== RENBP (N-acylglucosamine 2-epimerase), Sus scrofa ==

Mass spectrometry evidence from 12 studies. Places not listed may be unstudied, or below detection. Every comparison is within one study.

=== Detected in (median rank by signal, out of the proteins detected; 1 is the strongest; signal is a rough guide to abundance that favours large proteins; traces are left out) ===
heart left ventricle; #160 of 3500 (1 study)
kidney; #410 of 3300 (1 study)
lung; #1600 of 4600 (1 study)
lung; #2000 of 6100 (1 study)
pancreas; #2100 of 6900 (1 study)
breast; #1400 of 2200 (1 study)
lung lower lobe; #2200 of 3200 (1 study)
liver; #2400 of 3700 (2 studies, 1200 to 3700)
caudate nucleus; #2900 of 5100 (1 study)
left ventricle; #3400 of 5000 (1 study)
right ventricle; #3400 of 5000 (1 study)

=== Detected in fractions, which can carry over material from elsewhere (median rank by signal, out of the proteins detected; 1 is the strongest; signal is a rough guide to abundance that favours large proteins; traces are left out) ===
kidney, cytosol; #150 of 1600 (1 study)